Title: Wild-type budding yeast whole-cell protein abundance [1-201 of 2814]

Proteins from whole wild-type Saccharomyces cerevisiae cells were quantified label-free. The strain served as the parent reference in a study of deletion mutants of RNA-binding proteins involved in the mRNA life cycle.

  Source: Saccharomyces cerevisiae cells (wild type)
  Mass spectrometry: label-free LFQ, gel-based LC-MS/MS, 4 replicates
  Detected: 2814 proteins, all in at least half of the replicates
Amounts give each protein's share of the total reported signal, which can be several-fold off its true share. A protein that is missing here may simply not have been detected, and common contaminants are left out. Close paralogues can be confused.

1. ENO2	3.1%
2. PDC1	3%
3. FBA1	1.9%
4. ADH1	1.8%
5. PGK1	1.7%
6. TDH2	1.6%
7. CDC19	1.6%
8. GPM1	1.4%
9. TEF1	1.4%
10. EFT1	1.2%
11. HSC82	1.1%
12. SSA2	1.1%
13. SSB2	0.92%
14. RPL8B	0.91%
15. PGI1	0.88%
16. RPL3	0.86%
17. RPL7A	0.81%
18. RPL4A	0.71%
19. FAS1	0.71%
20. YEF3	0.69%
21. ALD6	0.68%
22. FAS2	0.67%
23. YHR203C	0.62%
24. SSE1	0.59%
25. TDH3	0.59%
26. YFR031C-A RPL2B SGDID:S000001280, Chr IX from 316768-316771,317172-317932, Genome Release 64-2-1, Verified ORF, Ribosomal 60S subunit protein L2B	0.58%
27. TPI1	0.57%
28. YML026C	0.55%
29. URA2	0.54%
30. RPL21B	0.54%
31. RPS1A	0.52%
32. RPS17A/RPS17B	0.52%
33. AHP1	0.5%
34. ILV5	0.5%
35. ASC1	0.46%
36. RPP0	0.46%
37. YGL135W RPL1A SGDID:S000006141, Chr XVI from 135790-136443, Genome Release 64-2-1, Verified ORF, Ribosomal 60S subunit protein L1A	0.45%
38. MET6	0.45%
39. YBR084C-A RPL19A SGDID:S000002156, Chr II from 414753-414186,415261-415260, Genome Release 64-2-1, reverse complement, Verified ORF, Ribosomal 60S subunit protein L19A	0.44%
40. RPS19A	0.44%
41. SHM2	0.44%
42. VMA1	0.43%
43. RPS9B	0.43%
44. RPL9B	0.42%
45. YIL069C	0.41%
46. RPL10	0.41%
47. PSA1	0.41%
48. RPL26B	0.4%
49. YBR181C	0.39%
50. YDL191W RPL35A SGDID:S000002350, Chr IV from 117664-117666,118158-118517, Genome Release 64-2-1, Verified ORF, Ribosomal 60S subunit protein L35A	0.39%
51. RPS3	0.38%
52. HXK2	0.38%
53. RPL28	0.37%
54. TKL1	0.36%
55. RPL25	0.35%
56. SAH1	0.35%
57. RPL17B	0.35%
58. RPL15A	0.34%
59. YDR025W RPS11A SGDID:S000002432, Chr IV from 491515-491559,491899-492324, Genome Release 64-2-1, Verified ORF, Protein component of the small (40S) ribosomal subunit	0.34%
60. YMR143W RPS16A SGDID:S000004751, Chr XIII from 551928-551951,552496-552903, Genome Release 64-2-1, Verified ORF, Protein component of the small (40S) ribosomal subunit	0.34%
61. RPS7B	0.34%
62. YPR132W	0.33%
63. SSC1	0.33%
64. RPS7A	0.32%
65. PFK1	0.32%
66. YDR418W RPL12A SGDID:S000000780, Chr V from 53218-52721, Genome Release 64-2-1, reverse complement, Verified ORF, Ribosomal 60S subunit protein L12A	0.32%
67. GPP1	0.31%
68. RPL24B	0.31%
69. RPL16B	0.31%
70. RPS12	0.3%
71. CDC60	0.3%
72. ENO1	0.3%
73. ADE17	0.3%
74. SSZ1	0.3%
75. RPL27A/RPL27B	0.3%
76. GUS1	0.29%
77. YBL072C RPS8B SGDID:S000000904, Chr V from 363100-363702, Genome Release 64-2-1, Verified ORF, Protein component of the small (40S) ribosomal subunit	0.29%
78. RPS22B/RPS22A	0.29%
79. PAB1	0.29%
80. TY1B-JR2	0.29%
81. RPS2	0.28%
82. RPL32	0.28%
83. ALA1	0.28%
84. TEF4	0.28%
85. HSP60	0.28%
86. TIF1	0.28%
87. EFB1	0.27%
88. RPS5	0.27%
89. GND1	0.27%
90. RPL11A/RPL11B	0.27%
91. ADE6	0.27%
92. RPL13A	0.26%
93. ACC1	0.26%
94. ADE3	0.26%
95. URA1	0.26%
96. THR4	0.26%
97. CYS4	0.25%
98. IPP1	0.25%
99. ILS1	0.25%
100. VAS1	0.25%
101. SCP160	0.25%
102. RPL6B	0.24%
103. CPR1	0.24%
104. RPS20	0.23%
105. RPL33B	0.23%
106. RPL14B	0.22%
107. ACT1	0.22%
108. RPL5	0.22%
109. SES1	0.22%
110. RPS14A	0.22%
111. RPL31A	0.22%
112. SAM1	0.21%
113. PFK2	0.21%
114. PMA1/PMA2	0.2%
115. YBL087C RPL23B SGDID:S000000919, Chr V from 396769-396810,397282-397653, Genome Release 64-2-1, Verified ORF, Ribosomal 60S subunit protein L23B	0.2%
116. UBA1	0.2%
117. RPL36B	0.2%
118. VMA2	0.2%
119. ACO1	0.2%
120. KRS1	0.2%
121. YHB1	0.19%
122. RPS13	0.19%
123. RPS25A	0.19%
124. STI1	0.19%
125. YHR020W	0.19%
126. RPL38	0.19%
127. ASN1	0.19%
128. TSA1	0.19%
129. GRS1	0.18%
130. HYP2	0.18%
131. OLA1	0.18%
132. LEU1	0.18%
133. HOM6	0.18%
134. YOL120C RPL18A SGDID:S000005480, Chr XV from 93843-93395,94402-94291, Genome Release 64-2-1, reverse complement, Verified ORF, Ribosomal 60S subunit protein L18A	0.18%
135. HXK1	0.17%
136. TAL1	0.17%
137. GDH1	0.17%
138. KAP123	0.17%
139. GUA1	0.17%
140. ARO8	0.17%
141. RPS31	0.17%
142. RPL34A	0.17%
143. CYS3	0.17%
144. GSP2	0.17%
145. RPS27A/RPS27B	0.17%
146. ZUO1	0.17%
147. THS1	0.17%
148. GLN4	0.17%
149. MMF1	0.17%
150. CDC48	0.16%
151. SUB2	0.16%
152. OYE2	0.16%
153. STM1	0.16%
154. HSP104	0.16%
155. TRP5	0.16%
156. RPS1B	0.16%
157. RPL20B/RPL20A	0.15%
158. DPS1	0.15%
159. MES1	0.15%
160. ADE13	0.15%
161. KAR2	0.15%
162. ADK1	0.14%
163. DED81	0.14%
164. FRS1	0.14%
165. POR1	0.14%
166. RPL22A	0.14%
167. ATP1	0.14%
168. ATP2	0.14%
169. CHC1	0.14%
170. HIS4	0.14%
171. HTB1/HTB2	0.13%
172. FRS2	0.13%
173. ILV3	0.13%
174. BMH1	0.13%
175. ADO1	0.13%
176. ADE57	0.13%
177. YDR341C	0.13%
178. YNL162W RPL42A SGDID:S000005106, Chr XIV from 331322-331325,331838-332154, Genome Release 64-2-1, Verified ORF, Ribosomal 60S subunit protein L42A	0.13%
179. RPS15	0.13%
180. RPS29A	0.13%
181. TYS1	0.12%
182. COF1	0.12%
183. ERG20	0.12%
184. ERG13	0.12%
185. AAT2	0.12%
186. BAT1	0.12%
187. VMA4	0.12%
188. RPS21A/RPS21B	0.11%
189. GCN1	0.11%
190. RPS0B	0.11%
191. RPL16A	0.11%
192. YOR182C	0.11%
193. ASN2	0.11%
194. DYS1	0.11%
195. ERG10	0.11%
196. RNR4	0.11%
197. RPL30	0.11%
198. TRR1	0.11%
199. LPD1	0.11%
200. URA7	0.11%
201. ARO1	0.11%

The top of the list is made up of fermentation and glycolysis enzymes, followed by translation elongation factors, Hsp70 and Hsp90 chaperones and cytosolic ribosomal proteins. GAPDH signal may be split between the near-identical paralogs TDH2 and TDH3.